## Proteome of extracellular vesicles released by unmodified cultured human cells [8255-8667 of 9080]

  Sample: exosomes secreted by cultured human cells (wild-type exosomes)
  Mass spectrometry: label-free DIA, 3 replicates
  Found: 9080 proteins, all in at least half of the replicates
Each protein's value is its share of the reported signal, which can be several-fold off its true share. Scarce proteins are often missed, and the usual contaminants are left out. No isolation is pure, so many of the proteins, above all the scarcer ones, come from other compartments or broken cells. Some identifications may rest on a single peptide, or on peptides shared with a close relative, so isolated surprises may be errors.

SEC63 [Q9UGP8]: 1.6 ppm, known location: endoplasmic reticulum; TASOR2 [Q5VWN6]: 1.6 ppm; NET1 [Q7Z628]: 1.6 ppm, known location: cytoplasm and nucleus; CLCN6 [P51797]: 1.6 ppm, known location: late endosome membrane; SLC16A14 [Q7RTX9]: 1.6 ppm, known location: cell membrane; MRPL16 [Q9NX20]: 1.6 ppm, known location: mitochondrion; SLC36A4 [Q6YBV0]: 1.6 ppm, known location: lysosome; WNT3A [P56704]: 1.6 ppm, known location: secreted and extracellular space; HGF [P14210]: 1.6 ppm; KLHL24 [Q6TFL4]: 1.6 ppm, known location: perikaryon and cell projection; TECR [Q9NZ01]: 1.6 ppm, known location: endoplasmic reticulum; RBM6 [P78332]: 1.6 ppm, known location: nucleus; OTUD1 [Q5VV17]: 1.6 ppm; PGBD5 [Q8N414]: 1.6 ppm, known location: nucleus; R3HDM1 [Q15032]: 1.6 ppm; CWC15 [Q9P013]: 1.6 ppm, known location: nucleus; MRGBP [Q9NV56]: 1.5 ppm, known location: nucleus; AMACR [Q9UHK6]: 1.5 ppm, known location: peroxisome and mitochondrion; FBXL17 [Q9UF56]: 1.5 ppm, known location: cytoplasm and nucleus; TBL2 [Q9Y4P3]: 1.5 ppm; PNISR [Q8TF01]: 1.5 ppm, known location: nucleus; ITGB4 [P16144]: 1.5 ppm, known location: cell membrane and cell junction; DNAJC16 [Q9Y2G8]: 1.5 ppm, known location: endoplasmic reticulum; PIK3AP1 [Q6ZUJ8]: 1.5 ppm, known location: cytoplasm and cell membrane; PIK3CD [O00329]: 1.5 ppm, known location: cytoplasm; FAM107B [Q9H098]: 1.5 ppm, detected in 2 of 3; RNF216 [Q9NWF9]: 1.5 ppm, known location: cytoplasm and cytoplasmic vesicle.
MAST4 [O15021]: 1.5 ppm, known location: cytoplasm; SEC61A1 [P61619]: 1.5 ppm, known location: endoplasmic reticulum; SEMA6C [Q9H3T2]: 1.5 ppm, known location: cell membrane; IGSF9B [Q9UPX0]: 1.5 ppm, known location: postsynaptic cell membrane and postsynaptic density; CCDC177 [Q9NQR7]: 1.5 ppm, detected in 2 of 3; MSRB1 [Q9NZV6]: 1.5 ppm, known location: cytoplasm and nucleus; TIMM9 [Q9Y5J7]: 1.5 ppm, known location: mitochondrion; UNC93B1 [Q9H1C4]: 1.5 ppm, known location: endoplasmic reticulum and endosome; RDH13 [Q8NBN7]: 1.5 ppm, known location: mitochondrion; VAV3 [Q9UKW4]: 1.5 ppm; PEX14 [O75381]: 1.5 ppm, known location: peroxisome; CHST1 [O43916]: 1.5 ppm, detected in 2 of 3, known location: Golgi; MANEAL [Q5VSG8]: 1.5 ppm, known location: Golgi; SAMTOR [Q1RMZ1]: 1.5 ppm; MKRN3 [Q13064]: 1.5 ppm, known location: nucleus; PDE10A [Q9Y233]: 1.5 ppm, known location: cytoplasm and cytosol; MGARP [Q8TDB4]: 1.5 ppm, known location: mitochondrion; GLRX5 [Q86SX6]: 1.5 ppm, known location: mitochondrion; FBXO25/FBXO32 [Q8TCJ0]: 1.5 ppm, known location: nucleus; ATAT1 [Q5SQI0]: 1.5 ppm, known location: cytoplasm and membrane; CARD10 [Q9BWT7]: 1.5 ppm, known location: cytoplasm; RPS6KA6 [Q9UK32]: 1.5 ppm, known location: cytoplasm and cytosol; RASSF3 [Q86WH2]: 1.5 ppm, known location: cytoplasm and cytoskeleton; ZBTB25 [P24278]: 1.5 ppm, known location: nucleus; USP20 [Q9Y2K6]: 1.5 ppm, known location: cytoplasm and endoplasmic reticulum; C2orf69 [Q8N8R5]: 1.5 ppm, detected in 2 of 3, known location: mitochondrion; ZNF302 [Q9NR11]: 1.5 ppm, known location: nucleus.
SYT7 [O43581]: 1.5 ppm, known location: cell membrane and presynaptic cell membrane; ZFYVE27 [Q5T4F4]: 1.5 ppm, known location: recycling endosome membrane and endoplasmic reticulum; ABLIM1 [O14639]: 1.5 ppm, known location: cytoplasm and cytoskeleton; RTL6 [Q6ICC9]: 1.5 ppm; NFATC3 [Q12968]: 1.5 ppm, known location: cytoplasm and nucleus; RELT [Q969Z4]: 1.5 ppm, known location: cell membrane and cytoplasm; CSAD [Q9Y600]: 1.5 ppm, detected in 2 of 3; HROB [Q8N3J3]: 1.5 ppm, known location: nucleus and chromosome; C15orf40 [Q8WUR7]: 1.5 ppm; ANO5 [Q75V66]: 1.5 ppm, known location: endoplasmic reticulum and cell membrane; ACOT2 [P49753]: 1.5 ppm, known location: mitochondrion; CRACD [Q6ZU35]: 1.5 ppm, known location: cytoplasm and cytosol; FLYWCH1 [Q4VC44]: 1.5 ppm, known location: nucleus and chromosome; RARS2 [Q5T160]: 1.5 ppm, known location: mitochondrion; LEMD3 [Q9Y2U8]: 1.5 ppm, known location: nucleus; CSPP1 [Q1MSJ5]: 1.5 ppm, known location: cytoplasm and cytoskeleton; LARGE1 [O95461]: 1.5 ppm, known location: Golgi; EID2 [Q8N6I1]: 1.5 ppm, known location: nucleus; RAB2B [Q8WUD1]: 1.5 ppm, known location: cell membrane and endoplasmic reticulum; TTC9C [Q8N5M4]: 1.5 ppm; ST6GALNAC6 [Q969X2]: 1.5 ppm, known location: Golgi; ETNK2 [Q9NVF9]: 1.5 ppm; VARS2 [Q5ST30]: 1.5 ppm, known location: mitochondrion; TFB1M [Q8WVM0]: 1.5 ppm, known location: mitochondrion; BCL2L11 [O43521]: 1.5 ppm, known location: endomembrane system and mitochondrion; STK33 [Q9BYT3]: 1.5 ppm, known location: cytoplasm and cytoskeleton; MIA2 [Q96PC5]: 1.5 ppm, known location: endoplasmic reticulum.
TMEM47 [Q9BQJ4]: 1.5 ppm, known location: membrane and cell junction; MRPL44 [Q9H9J2]: 1.5 ppm, known location: mitochondrion; PNMA1 [Q8ND90]: 1.5 ppm, known location: nucleus and nucleolus; AMIGO1 [Q86WK6]: 1.5 ppm, known location: cell membrane and perikaryon; CERS1 [P27544]: 1.5 ppm, known location: endoplasmic reticulum; IFFO2 [Q5TF58]: 1.5 ppm; RNF146 [Q9NTX7]: 1.5 ppm, known location: cytoplasm and cytosol; ING3 [Q9NXR8]: 1.5 ppm, known location: nucleus; RPS6KA2 [Q15349]: 1.5 ppm, known location: nucleus and cytoplasm; SH3BP5 [O60239]: 1.5 ppm, known location: cytoplasmic vesicle membrane and mitochondrion; NOL3 [O60936]: 1.5 ppm, known location: nucleus and nucleolus; FBXO27 [Q8NI29]: 1.5 ppm; TMBIM6 [P55061]: 1.5 ppm, known location: endoplasmic reticulum; DCTD [P32321]: 1.5 ppm; USP33 [Q8TEY7]: 1.4 ppm, known location: cytoplasm and perinuclear region; DNAH17 [Q9UFH2]: 1.4 ppm, known location: cytoplasm and cytoskeleton; LRRTM2 [O43300]: 1.4 ppm, known location: cell membrane and postsynaptic cell membrane; SPIDR [Q14159]: 1.4 ppm, known location: nucleus; ALPK3 [Q96L96]: 1.4 ppm, known location: nucleus; ALDH4A1 [P30038]: 1.4 ppm, known location: mitochondrion; ENTPD5 [O75356]: 1.4 ppm, known location: endoplasmic reticulum and secreted; PARP16 [Q8N5Y8]: 1.4 ppm, detected in 2 of 3, known location: endoplasmic reticulum; TRMT10C [Q7L0Y3]: 1.4 ppm, known location: mitochondrion; AIF1L [Q9BQI0]: 1.4 ppm, known location: cytoplasm and cytoskeleton; ABCA7 [Q8IZY2]: 1.4 ppm, known location: cell membrane and Golgi; CENPP [Q6IPU0]: 1.4 ppm, known location: nucleus and chromosome; TNFRSF10D [Q9UBN6]: 1.4 ppm, known location: membrane.
SLC36A1 [Q7Z2H8]: 1.4 ppm, known location: cell membrane and apical cell membrane; DCAF17 [Q5H9S7]: 1.4 ppm, known location: membrane and nucleus; ADGRB3 [O60242]: 1.4 ppm, known location: cell membrane; C19orf12 [Q9NSK7]: 1.4 ppm, known location: mitochondrion and endoplasmic reticulum; PRPF40B [Q6NWY9]: 1.4 ppm, known location: nucleus; CFAP97 [Q9P2B7]: 1.4 ppm; FKBP1B [P68106]: 1.4 ppm, known location: cytoplasm and sarcoplasmic reticulum; SPATA18 [Q8TC71]: 1.4 ppm, known location: cytoplasm and cytosol; HPGD [P15428]: 1.4 ppm, known location: cytoplasm; CEP152 [O94986]: 1.4 ppm, known location: cytoplasm and cytoskeleton; LIN54 [Q6MZP7]: 1.4 ppm, known location: nucleus; MCFD2 [Q8NI22]: 1.4 ppm, known location: endoplasmic reticulum and Golgi; KIF26A [Q9ULI4]: 1.4 ppm, known location: cytoplasm and cytoskeleton; LEMD2 [Q8NC56]: 1.4 ppm, known location: nucleus and cytoplasm; CPA4 [Q9UI42]: 1.4 ppm, detected in 2 of 3, known location: secreted; DLD [P09622]: 1.4 ppm, known location: mitochondrion and nucleus; LIMCH1 [Q9UPQ0]: 1.4 ppm, known location: cytoplasm and cytoskeleton; SLC16A2 [P36021]: 1.4 ppm, known location: cell membrane and apical cell membrane; ATP13A1 [Q9HD20]: 1.4 ppm, known location: endoplasmic reticulum; CCDC71 [Q8IV32]: 1.4 ppm; KDSR [Q06136]: 1.4 ppm, known location: endoplasmic reticulum; NUP58 [Q9BVL2]: 1.4 ppm, known location: nucleus and nuclear pore complex; DNAJB9 [Q9UBS3]: 1.4 ppm, known location: endoplasmic reticulum; GTF2H5 [Q6ZYL4]: 1.4 ppm, known location: nucleus and cytoplasm; CCDC14 [Q49A88]: 1.4 ppm, known location: cytoplasm and cytoskeleton; MRPS7 [Q9Y2R9]: 1.4 ppm, known location: mitochondrion; HMCN2 [Q8NDA2]: 1.4 ppm, known location: secreted and extracellular space.
KCNK5 [O95279]: 1.4 ppm, known location: membrane; SUPV3L1 [Q8IYB8]: 1.4 ppm, known location: nucleus and mitochondrion; MINDY4 [Q4G0A6]: 1.4 ppm; ECEL1 [O95672]: 1.4 ppm, known location: membrane; WIPF3 [A6NGB9]: 1.4 ppm, known location: cytoplasm; TEAD3 [Q99594]: 1.4 ppm, known location: nucleus; KAT5 [Q92993]: 1.4 ppm, known location: nucleus and chromosome; GRID2IP [A4D2P6]: 1.4 ppm, known location: postsynaptic cell membrane; ZNF888 [P0CJ79]: 1.4 ppm, known location: nucleus; TMSB15A/TMSB15B [P0CG34]: 1.4 ppm, known location: cytoplasm and cytoskeleton; HIVEP1 [P15822]: 1.4 ppm, known location: nucleus and cytoplasm; SYTL1 [Q8IYJ3]: 1.4 ppm, known location: cell membrane; WDPCP [O95876]: 1.4 ppm, known location: cell membrane and cytoplasm; MRPL2 [Q5T653]: 1.4 ppm, known location: mitochondrion; LRRC45 [Q96CN5]: 1.4 ppm, known location: cytoplasm and cytoskeleton; SLC45A4 [Q5BKX6]: 1.4 ppm, known location: membrane; IGFBP7 [Q16270]: 1.4 ppm, known location: secreted; GNPAT [O15228]: 1.4 ppm, known location: peroxisome; DZIP1L [Q8IYY4]: 1.4 ppm, known location: cytoplasm and cytoskeleton; PXDNL [A1KZ92]: 1.4 ppm, known location: secreted and endoplasmic reticulum; CTNNBIP1 [Q9NSA3]: 1.4 ppm, detected in 2 of 3, known location: cytoplasm and nucleus; TUBG2 [Q9NRH3]: 1.4 ppm, detected in 2 of 3, known location: cytoplasm and cytoskeleton; FCHO1 [O14526]: 1.4 ppm, known location: membrane and clathrin-coated pit; MAFG [O15525]: 1.4 ppm, known location: nucleus; SUV39H1 [O43463]: 1.4 ppm, known location: nucleus and nucleoplasm; SUOX [P51687]: 1.4 ppm, known location: mitochondrion; DISP2 [A7MBM2]: 1.4 ppm, known location: membrane.
SH2B2 [O14492]: 1.4 ppm, known location: cytoplasm and cell membrane; RRAD [P55042]: 1.4 ppm, known location: cell membrane; SLIT3 [O75094]: 1.4 ppm, known location: secreted; AFAP1 [Q8N556]: 1.4 ppm, known location: cytoplasm and cytoskeleton; ZRANB3 [Q5FWF4]: 1.4 ppm, known location: nucleus and chromosome; CNST [Q6PJW8]: 1.4 ppm, known location: cell membrane and Golgi; TNFAIP8 [O95379]: 1.4 ppm, known location: cytoplasm; ADAMTS13 [Q76LX8]: 1.4 ppm, known location: secreted; KIAA1671 [Q9BY89]: 1.4 ppm; UBE2A/UBE2B [P49459]: 1.3 ppm, known location: late endosome and lysosome; MAGEB6 [Q8N7X4]: 1.3 ppm; COX6B1 [P14854]: 1.3 ppm, known location: mitochondrion; CEP135 [Q66GS9]: 1.3 ppm, known location: cytoplasm and cytoskeleton; ZNF527 [Q8NB42]: 1.3 ppm, known location: nucleus; IFT43 [Q96FT9]: 1.3 ppm, known location: cytoplasm and cytoskeleton; COL24A1 [Q17RW2]: 1.3 ppm, known location: secreted and extracellular space; MCRS1 [Q96EZ8]: 1.3 ppm, known location: nucleus and nucleolus; ZNF205 [O95201]: 1.3 ppm, known location: nucleus; POLQ [O75417]: 1.3 ppm, known location: nucleus and chromosome; RAMAC [Q9BTL3]: 1.3 ppm, known location: nucleus; ANO10 [Q9NW15]: 1.3 ppm, known location: cell membrane; DPYD [Q12882]: 1.3 ppm, known location: cytoplasm; BICC1 [Q9H694]: 1.3 ppm, known location: cytoplasm; RSRC2 [Q7L4I2]: 1.3 ppm; PPP1R14C [Q8TAE6]: 1.3 ppm, known location: cytoplasm and membrane; SCARA3 [Q6AZY7]: 1.3 ppm, known location: endoplasmic reticulum and Golgi; LYSMD1 [Q96S90]: 1.3 ppm.
PIBF1 [Q8WXW3]: 1.3 ppm, known location: cytoplasm and cytoskeleton; MECR [Q9BV79]: 1.3 ppm, known location: mitochondrion and cytoplasm; MRPL33 [O75394]: 1.3 ppm, known location: mitochondrion; CLCN2 [P51788]: 1.3 ppm, known location: cell membrane and basolateral cell membrane; CNTN3 [Q9P232]: 1.3 ppm, detected in 2 of 3, known location: cell membrane; MRPS18B [Q9Y676]: 1.3 ppm, known location: mitochondrion; SPATA20 [Q8TB22]: 1.3 ppm, known location: secreted; PDP2 [Q9P2J9]: 1.3 ppm, detected in 2 of 3, known location: mitochondrion; CDK13 [Q14004]: 1.3 ppm, known location: nucleus; MYOF [Q9NZM1]: 1.3 ppm, known location: cell membrane and nucleus; SEMA6B [Q9H3T3]: 1.3 ppm, known location: cell membrane; ZNF503 [Q96F45]: 1.3 ppm, known location: nucleus; PSMC3IP [Q9P2W1]: 1.3 ppm, known location: nucleus; LETM1 [O95202]: 1.3 ppm, known location: mitochondrion; CHTOP [Q9Y3Y2]: 1.3 ppm, known location: nucleus and nucleolus; CCSER1 [Q9C0I3]: 1.3 ppm; ATP5ME [P56385]: 1.3 ppm, known location: mitochondrion; WNT8A [Q9H1J5]: 1.3 ppm, detected in 2 of 3, known location: secreted and extracellular space; CRY1 [Q16526]: 1.3 ppm, known location: cytoplasm and nucleus; NUBPL [Q8TB37]: 1.3 ppm, known location: mitochondrion; C2orf88 [Q9BSF0]: 1.3 ppm, known location: cell membrane; RPF1 [Q9H9Y2]: 1.3 ppm, known location: nucleus and nucleolus; RCBTB2 [O95199]: 1.3 ppm, known location: cytoplasmic vesicle and secretory vesicle; LPAR3 [Q9UBY5]: 1.3 ppm, known location: cell membrane; CD207 [Q9UJ71]: 1.3 ppm, known location: membrane; KLHL2 [O95198]: 1.3 ppm, known location: cytoplasm and cytoskeleton; MRPL1 [Q9BYD6]: 1.3 ppm, known location: mitochondrion.
WDR89 [Q96FK6]: 1.3 ppm; ZNF823 [P16415]: 1.3 ppm, known location: nucleus; RERE [Q9P2R6]: 1.3 ppm, known location: nucleus; RALYL [Q86SE5]: 1.3 ppm, detected in 2 of 3; CEP85L [Q5SZL2]: 1.3 ppm, known location: cytoplasm and cytoskeleton; ZSCAN22 [P10073]: 1.3 ppm, known location: nucleus; ARNT2 [Q9HBZ2]: 1.3 ppm, known location: nucleus; COL6A6 [A6NMZ7]: 1.3 ppm, known location: secreted and extracellular space; CHCHD6 [Q9BRQ6]: 1.3 ppm, known location: mitochondrion; EMSY [Q7Z589]: 1.3 ppm, known location: nucleus; PMS2P11 [Q13670]: 1.3 ppm; MSANTD3 [Q96H12]: 1.3 ppm; ERMARD [Q5T6L9]: 1.3 ppm, known location: endoplasmic reticulum; ELOF1 [P60002]: 1.3 ppm, known location: nucleus and chromosome; RFNG [Q9Y644]: 1.3 ppm, known location: Golgi; MPHOSPH9 [Q99550]: 1.3 ppm, known location: cytoplasm and cytoskeleton; LENG8 [Q96PV6]: 1.3 ppm; MFSD10 [Q14728]: 1.2 ppm, known location: nucleus and cell membrane; SMOX [Q9NWM0]: 1.2 ppm, known location: cytoplasm and nucleus; BOC [Q9BWV1]: 1.2 ppm, known location: cell membrane; KLHL5 [Q96PQ7]: 1.2 ppm, known location: cytoplasm and cytoskeleton; EXPH5 [Q8NEV8]: 1.2 ppm; PEX16 [Q9Y5Y5]: 1.2 ppm, known location: peroxisome; DGCR6 [Q14129]: 1.2 ppm, known location: nucleus; TMEM131L [A2VDJ0]: 1.2 ppm, known location: cell membrane and cytoplasm; TTC9 [Q92623]: 1.2 ppm; B4GALNT1 [Q00973]: 1.2 ppm, known location: Golgi.
PRXL2C [Q7RTV5]: 1.2 ppm; ZNF708 [P17019]: 1.2 ppm, known location: nucleus; ZFYVE21 [Q9BQ24]: 1.2 ppm, known location: cell junction and focal adhesion; AHCTF1 [Q8WYP5]: 1.2 ppm, known location: cytoplasm and nucleus; SUV39H2 [Q9H5I1]: 1.2 ppm, known location: nucleus and chromosome; HOMER2 [Q9NSB8]: 1.2 ppm, known location: cytoplasm and cell membrane; CIRBP [Q14011]: 1.2 ppm, known location: nucleus and nucleoplasm; F3 [P13726]: 1.2 ppm, known location: membrane and secreted; ALDH6A1 [Q02252]: 1.2 ppm, known location: mitochondrion; NFAT5 [O94916]: 1.2 ppm, known location: nucleus and cytoplasm; ZNF676 [Q8N7Q3]: 1.2 ppm, known location: nucleus; RNFT1 [Q5M7Z0]: 1.2 ppm, known location: endoplasmic reticulum; LYRM7 [Q5U5X0]: 1.2 ppm, detected in 2 of 3, known location: mitochondrion; SARDH [Q9UL12]: 1.2 ppm, detected in 2 of 3, known location: mitochondrion; B3GALNT2 [Q8NCR0]: 1.2 ppm, known location: Golgi and endoplasmic reticulum; ATP5PB [P24539]: 1.2 ppm, known location: mitochondrion; ZFP36L2 [P47974]: 1.2 ppm, known location: nucleus and cytoplasm; KCNAB2 [Q13303]: 1.2 ppm, known location: cytoplasm and membrane; RALGDS [Q12967]: 1.2 ppm, known location: cytoplasm and nucleus; CCDC15 [Q0P6D6]: 1.2 ppm, detected in 2 of 3, known location: cytoplasm and cytoskeleton; MFN1 [Q8IWA4]: 1.2 ppm, known location: mitochondrion and cytoplasm; SENP2 [Q9HC62]: 1.2 ppm, known location: nucleus and nuclear pore complex; PCYT1B [Q9Y5K3]: 1.2 ppm, known location: cytoplasm and endoplasmic reticulum; MCOLN2 [Q8IZK6]: 1.2 ppm, known location: cell membrane and late endosome membrane; ABCB7 [O75027]: 1.2 ppm, detected in 2 of 3, known location: mitochondrion; VEGFC [P49767]: 1.2 ppm, known location: secreted; SP100 [P23497]: 1.2 ppm, known location: nucleus and pml body.
CRAT [P43155]: 1.2 ppm, known location: endoplasmic reticulum and peroxisome; FAM50A [Q14320]: 1.2 ppm, known location: nucleus; LRRC42 [Q9Y546]: 1.2 ppm; TTC17 [Q96AE7]: 1.2 ppm, known location: cytoplasm and cell membrane; CD302 [Q8IX05]: 1.2 ppm, known location: membrane and cell projection; RAD54B [Q9Y620]: 1.2 ppm, known location: nucleus; ATP6V1G2 [O95670]: 1.2 ppm, detected in 2 of 3, known location: melanosome and cytoplasmic vesicle; DNAH7 [Q8WXX0]: 1.2 ppm, known location: cytoplasm and cytoskeleton; L3MBTL2 [Q969R5]: 1.2 ppm, detected in 2 of 3, known location: nucleus; DNAJB12 [Q9NXW2]: 1.2 ppm, known location: endoplasmic reticulum and nucleus; STOML2 [Q9UJZ1]: 1.2 ppm, known location: cell membrane and mitochondrion; EFNA5 [P52803]: 1.2 ppm, known location: cell membrane and membrane; CFAP418 [Q96NL8]: 1.2 ppm, known location: cytoplasm and photoreceptor inner segment; ABCA5 [Q8WWZ7]: 1.2 ppm, known location: Golgi and lysosome; FKBP7 [Q9Y680]: 1.2 ppm, detected in 2 of 3, known location: endoplasmic reticulum; SULT1C2 [O00338]: 1.2 ppm, detected in 2 of 3, known location: cytoplasm and lysosome; RNF26 [Q9BY78]: 1.2 ppm, known location: endoplasmic reticulum; CEP57 [Q86XR8]: 1.2 ppm, known location: nucleus and cytoplasm; PMEL [P40967]: 1.2 ppm, known location: endoplasmic reticulum and Golgi; APH1B [Q8WW43]: 1.2 ppm, known location: membrane; SELENOK [Q9Y6D0]: 1.2 ppm, known location: endoplasmic reticulum and cell membrane; KXD1 [Q9BQD3]: 1.2 ppm, known location: lysosome; C2CD4C [Q8TF44]: 1.2 ppm; ADM2 [Q7Z4H4]: 1.2 ppm, detected in 2 of 3, known location: secreted; ODAD4 [Q96NG3]: 1.2 ppm, known location: cytoplasm and cytoskeleton; TESMIN [Q9Y4I5]: 1.2 ppm, detected in 2 of 3, known location: cytoplasm and nucleus; IL4R [P24394]: 1.2 ppm, known location: cell membrane and secreted.
DENND1B [Q6P3S1]: 1.2 ppm, known location: cytoplasm and cytosol; ACP6 [Q9NPH0]: 1.2 ppm, known location: mitochondrion; ELF1 [P32519]: 1.2 ppm, known location: nucleus; PAX6 [P26367]: 1.2 ppm, known location: nucleus; SLC38A10 [Q9HBR0]: 1.2 ppm, known location: membrane; KIAA0319 [Q5VV43]: 1.2 ppm, known location: cell membrane and early endosome membrane; EOGT [Q5NDL2]: 1.2 ppm, known location: endoplasmic reticulum; PAGR1 [Q9BTK6]: 1.2 ppm, known location: nucleus; EBF3 [Q9H4W6]: 1.2 ppm, known location: nucleus; MED13L [Q71F56]: 1.2 ppm, known location: nucleus; ADNP2 [Q6IQ32]: 1.2 ppm, known location: nucleus; DNTTIP2 [Q5QJE6]: 1.2 ppm, known location: nucleus and nucleolus; C2CD2L [O14523]: 1.2 ppm, known location: endoplasmic reticulum and cell membrane; ZNF830 [Q96NB3]: 1.2 ppm, known location: nucleus and chromosome; FEM1C [Q96JP0]: 1.2 ppm; PCSK1 [P29120]: 1.2 ppm, known location: cytoplasmic vesicle and secretory vesicle; CRYM [Q14894]: 1.2 ppm, known location: cytoplasm; CMTM4 [Q8IZR5]: 1.2 ppm, known location: membrane; FBLIM1 [Q8WUP2]: 1.1 ppm, known location: cell junction and focal adhesion; GATD3 [P0DPI2]: 1.1 ppm, known location: mitochondrion; TACC1 [O75410]: 1.1 ppm, known location: cytoplasm and nucleus; FAIM [Q9NVQ4]: 1.1 ppm, known location: cytoplasm; AGPAT3 [Q9NRZ7]: 1.1 ppm, known location: endoplasmic reticulum and nucleus; F2RL1 [P55085]: 1.1 ppm, known location: cell membrane; AJUBA [Q96IF1]: 1.1 ppm, known location: cytoplasm and cytoskeleton; ZNF490 [Q9ULM2]: 1.1 ppm, known location: nucleus; ZBTB7A [O95365]: 1.1 ppm, known location: nucleus.
PRRG1 [O14668]: 1.1 ppm, known location: membrane; ZNF330 [Q9Y3S2]: 1.1 ppm, known location: nucleus and nucleolus; SEMA4F [O95754]: 1.1 ppm, known location: cell membrane and postsynaptic density; ZFPM1 [Q8IX07]: 1.1 ppm, known location: nucleus; ODF2 [Q5BJF6]: 1.1 ppm, known location: cytoplasm and cytoskeleton; DCLRE1B [Q9H816]: 1.1 ppm, known location: chromosome and telomere; SPEG [Q15772]: 1.1 ppm, known location: nucleus; CHCHD3 [Q9NX63]: 1.1 ppm, known location: mitochondrion and cytoplasm; MFN2 [O95140]: 1.1 ppm, known location: mitochondrion; KLHL3 [Q9UH77]: 1.1 ppm, known location: cytoplasm and cytosol; BAX [Q07812]: 1.1 ppm, known location: mitochondrion and cytoplasm; ANKRD13B [Q86YJ7]: 1.1 ppm, known location: cell membrane and late endosome; CEP120 [Q8N960]: 1.1 ppm, known location: cytoplasm and cytoskeleton; MFAP1 [P55081]: 1.1 ppm, known location: nucleus; UBL3 [O95164]: 1.1 ppm, known location: cell membrane; DNAJC12 [Q9UKB3]: 1.1 ppm, known location: cytoplasm; WHAMM [Q8TF30]: 1.1 ppm, known location: cytoplasm and endoplasmic reticulum; NCLN [Q969V3]: 1.1 ppm, known location: endoplasmic reticulum; TIPIN [Q9BVW5]: 1.1 ppm, known location: cytoplasm and nucleus; R3HCC1L [Q7Z5L2]: 1.1 ppm; COL15A1 [P39059]: 1.1 ppm, known location: secreted and extracellular space; GUCD1 [Q96NT3]: 1.1 ppm; GRAMD1A [Q96CP6]: 1.1 ppm, detected in 2 of 3, known location: endoplasmic reticulum and cell membrane; TXNL4A [P83876]: 1.1 ppm, known location: nucleus; DUSP7 [Q16829]: 1.1 ppm, detected in 2 of 3, known location: cytoplasm; PTDSS2 [Q9BVG9]: 1.1 ppm, detected in 2 of 3, known location: endoplasmic reticulum; FAM76B [Q5HYJ3]: 1.1 ppm, known location: nucleus.
MARVELD3 [Q96A59]: 1.1 ppm, known location: membrane and cell junction; CHMP1B [Q7LBR1]: 1.1 ppm, known location: cytoplasm and cytosol; DMKN [Q6E0U4]: 1.1 ppm, detected in 2 of 3, known location: secreted; SLC16A7 [O60669]: 1.1 ppm, known location: cell membrane and basolateral cell membrane; PARD3B [Q8TEW8]: 1.1 ppm, known location: endomembrane system and cell junction; FBF1 [Q8TES7]: 1.1 ppm, known location: cytoplasm and cytoskeleton; MIEF2 [Q96C03]: 1.1 ppm, known location: mitochondrion; LTK [P29376]: 1.1 ppm, known location: cell membrane; IGFBP6 [P24592]: 1.1 ppm, known location: secreted; BCORL1 [Q5H9F3]: 1.1 ppm, known location: nucleus; NIPSNAP1 [Q9BPW8]: 1.1 ppm, known location: mitochondrion; AK7 [Q96M32]: 1.1 ppm, known location: cytoplasm and cytosol; MRPS30 [Q9NP92]: 1.1 ppm, known location: mitochondrion; SLC33A1 [O00400]: 1.1 ppm, known location: endoplasmic reticulum; SESN3 [P58005]: 1.1 ppm, known location: cytoplasm; MTCH1 [Q9NZJ7]: 1.1 ppm, known location: mitochondrion; NACA4P [Q9BZK3]: 1.1 ppm; EPHA6 [Q9UF33]: 1.1 ppm, known location: membrane; ISCU [Q9H1K1]: 1.1 ppm, known location: mitochondrion and cytoplasm; PPM1J [Q5JR12]: 1.1 ppm; FBXL14 [Q8N1E6]: 1 ppm, known location: cytoplasm; HDAC11 [Q96DB2]: 1 ppm, detected in 2 of 3, known location: nucleus; EHMT1 [Q9H9B1]: 1 ppm, known location: nucleus and chromosome; APOD [P05090]: 1 ppm, known location: secreted; CALHM5 [Q8N5C1]: 1 ppm, known location: membrane; RAB11FIP2 [Q7L804]: 1 ppm, known location: cell projection and phagocytic cup; ARL2BP [Q9Y2Y0]: 1 ppm, known location: cytoplasm and mitochondrion.
MRPL53 [Q96EL3]: 1 ppm, known location: mitochondrion; SLC39A8 [Q9C0K1]: 1 ppm, known location: cell membrane and lysosome; TRAF7 [Q6Q0C0]: 1 ppm, known location: cytoplasmic vesicle and cytoplasm; UBE2G1 [P62253]: 1 ppm; SLC25A4 [P12235]: 1 ppm, known location: mitochondrion and membrane; PACSIN1 [Q9BY11]: 1 ppm, known location: cytoplasm and cell projection; JUND [P17535]: 1 ppm, known location: nucleus; JPT1 [Q9UK76]: 1 ppm, known location: nucleus and cytoplasm; PHF19 [Q5T6S3]: 1 ppm, known location: nucleus; JCAD [Q9P266]: 1 ppm, known location: cell junction and adherens junction; CCNDBP1 [O95273]: 1 ppm, known location: cytoplasm and nucleus; DNAAF9 [Q5TEA3]: 1 ppm; PRRT3 [Q5FWE3]: 1 ppm, known location: membrane; USP31 [Q70CQ4]: 1 ppm; ARRDC4 [Q8NCT1]: 1 ppm, known location: early endosome and cell membrane; MECOM [Q03112]: 1 ppm, known location: nucleus and cytoplasm; PC [P11498]: 1 ppm, known location: mitochondrion; NKAPL/NKAP [Q5M9Q1]: 1 ppm, known location: nucleus; KIF26B [Q2KJY2]: 1 ppm, known location: cytoplasm and cytoskeleton; HGSNAT [Q68CP4]: 1 ppm, known location: lysosome; CFB [P00751]: 1 ppm, known location: secreted and cell surface; MBTPS2 [O43462]: 1 ppm, known location: membrane and cytoplasm; STARD4 [Q96DR4]: 1 ppm; ZSCAN18 [Q8TBC5]: 1 ppm, known location: nucleus; EN2/EN1 [P19622]: 1 ppm, known location: nucleus; KLRG2 [A4D1S0]: 1 ppm, known location: membrane; EIF4EBP2 [Q13542]: 1 ppm, known location: cytoplasm and nucleus.
ACOX1 [Q15067]: 1 ppm, detected in 2 of 3, known location: peroxisome; TFPT [P0C1Z6]: 1 ppm, known location: nucleus; HDGFL3 [Q9Y3E1]: 1 ppm, known location: nucleus; RBBP6 [Q7Z6E9]: 1 ppm, known location: nucleus and nucleolus; KDM4C [Q9H3R0]: 1 ppm, known location: nucleus; FGFBP3 [Q8TAT2]: 1 ppm, known location: secreted; MFSD1 [Q9H3U5]: 0.99 ppm, known location: lysosome; AGGF1 [Q8N302]: 0.99 ppm, known location: cytoplasm and secreted.